**5575395 (Band 7 domain-containing protein) in Aedes aegypti**

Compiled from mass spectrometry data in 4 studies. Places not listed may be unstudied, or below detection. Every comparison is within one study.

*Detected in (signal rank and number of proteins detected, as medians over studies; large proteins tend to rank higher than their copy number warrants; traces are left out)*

testis (Aedes aegypti with Wolbachia pipientis) — rank 410 of 2400 (1 study)
Aag-2 cells (Aedes aegypti with Chikungunya virus) — rank 340 of 1300 (1 study)
larva — rank 350 of 860 (1 study)
midgut — rank 750 of 2900 (1 study)
Aag-2 cells — rank 580 of 1400 (1 study)

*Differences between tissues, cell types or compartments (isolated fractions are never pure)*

early embryo vs testis — Aedes aegypti — quantified only in testis (n=3)